Title: Dctn4 – Dynactin subunit 4, Rattus norvegicus

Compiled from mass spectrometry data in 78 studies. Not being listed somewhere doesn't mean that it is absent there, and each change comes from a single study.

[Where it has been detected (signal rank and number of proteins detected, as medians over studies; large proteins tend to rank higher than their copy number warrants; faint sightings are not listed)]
• bone marrow mesenchymal stromal cells — no. 1100 of 7300 (1 study)
• spinal cord — no. 970 of 5500 (4 studies, 690 to 2700)
• lateral septum — no. 820 of 3800 (1 study)
• spermatids — no. 910 of 4200 (1 study)
• neurointermediate lobe of pituitary — no. 1200 of 7400 (2 studies, 1100 to 1300)
• INS-1E cells — no. 1500 of 10000 (1 study)
• spermatocytes — no. 960 of 4300 (1 study)
• oligodendrocyte precursor cells — no. 890 of 3400 (1 study)
• cerebellar white matter — no. 1100 of 4900 (1 study)
• medial amygdala — no. 1100 of 4500 (1 study)
• INS-1 832/13 cells — no. 930 of 3200 (1 study)
• cerebellum molecular layer — no. 1200 of 5100 (1 study)
• frontal cortex — no. 1300 of 5800 (2 studies, 1000 to 1700)
• cortical neurons — no. 1000 of 3300 (2 studies, 810 to 1300)
• hippocampus — no. 1200 of 4200 (10 studies, middle half 1100 to 1500)
• Sertoli cells — no. 1400 of 4400 (1 study)
• brain — no. 1200 of 3200 (9 studies, middle half 1100 to 1400)
• trigeminal ganglion — no. 1500 of 4800 (1 study)
• NR8383 cells — no. 1800 of 6000 (1 study)
• heart left ventricle — no. 1400 of 3400 (3 studies, 1200 to 2700)
• INS-1 cells — no. 1700 of 5000 (1 study)
• left atrium — no. 1800 of 5600 (1 study)
• PC12 cells — no. 1400 of 3600 (3 studies, 920 to 1900)
• heart ventricle — no. 1100 of 2100 (1 study)
• astrocytes — no. 1400 of 3700 (1 study)
• right atrium — no. 1800 of 5700 (1 study)
• neocortex — no. 1400 of 3300 (1 study)
• nucleus accumbens — no. 1900 of 5900 (2 studies, 1800 to 1900)
• primitive heart tube — no. 2100 of 7100 (1 study)
• visual cortex — no. 1100 of 1900 (1 study)
• cultured neuronal cells — no. 2000 of 6300 (1 study)
• heart primordium — no. 2200 of 7200 (1 study)
• prostate — no. 1700 of 3900 (1 study)
• cardiomyocytes — no. 1700 of 3500 (4 studies, 970 to 2500)
• RCS cells — no. 1700 of 3400 (1 study)
• glomerulus — no. 2300 of 6200 (1 study)
• lung — no. 2100 of 5100 (3 studies, 1500 to 2900)
• right ventricle — no. 2200 of 5300 (1 study)
• kidney — no. 2200 of 5100 (5 studies, 1800 to 4000)
• thymus — no. 2000 of 3800 (1 study)
• heart — no. 2200 of 4300 (8 studies, middle half 1800 to 2300)
• left ventricle — no. 2400 of 5400 (1 study)
• cardiac fibroblasts — no. 1800 of 2800 (1 study)
• testis — no. 1900 of 3000 (4 studies, 1500 to 2500)
• spleen — no. 1800 of 2600 (1 study)
• kidney tubules — no. 2800 of 5900 (1 study)
• submandibular gland — no. 2500 of 4700 (1 study)
• liver — no. 3100 of 5900 (2 studies, 2600 to 3500)
• medial prefrontal cortex — no. 2700 of 4500 (1 study)
• cerebral cortex — no. 2700 of 3900 (1 study)

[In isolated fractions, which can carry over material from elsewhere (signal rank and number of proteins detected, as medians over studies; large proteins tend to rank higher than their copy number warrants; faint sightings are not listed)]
• cultured neurons, membranes — no. 390 of 2300 (1 study)
• INS-1E cells, cytoplasm — no. 710 of 6800 (1 study)
• spermatids, manchette — no. 480 of 1700 (1 study)
• brain, synaptic vesicles — no. 730 of 3200 (1 study)
• frontal cortex, synaptosomes — no. 1200 of 6700 (1 study)
• INS-1E cells, nucleus — no. 1700 of 9300 (1 study)
• INS-1E cells, membranes — no. 2600 of 9300 (1 study)

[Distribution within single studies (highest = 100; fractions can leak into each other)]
• fractions of INS-1E cells: cytoplasm 100, nucleus 33, whole 31, membranes 13

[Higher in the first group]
• 3 days of differentiation vs undifferentiated myoblasts [membrane-enriched fraction of rat L6 myoblast cell line differentiated into myotubes]: 1.4× (n=3)
• 7-day myotubes vs undifferentiated myoblasts [membrane-enriched fraction of rat L6 myoblast cell line differentiated into myotubes]: 1.9× (n=3)

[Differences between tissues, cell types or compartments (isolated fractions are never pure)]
• cytoplasm vs total lysate [Rattus norvegicus INS-1E cells]: 2.4× higher (n=3)
• membrane fraction vs total lysate [Rattus norvegicus INS-1E cells]: 2.9× lower (n=3)
• left atrium vs left ventricle [heart tissue of rats]: 1.8× higher (n=3)
• liver vs brain [Rattus norvegicus]: 6.2× lower (n=8, technical repeats)
• testis vs kidney [Rattus norvegicus]: 1.8× higher (n=4)